Cer 16:1;O2/22:0;O

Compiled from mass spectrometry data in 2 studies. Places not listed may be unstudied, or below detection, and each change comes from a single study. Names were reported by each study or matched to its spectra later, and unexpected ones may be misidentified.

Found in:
whole body (Haemonchus contortus)	1 study
ear skin (Mus musculus)	1 study

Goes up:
ear skin of mice at 8 weeks of age | Spade vs wild type at 8 weeks | 7.8-fold (n=4)
ear skin of mice at 10 weeks of age | Spade vs wild type at 10 weeks | 15-fold (n=3)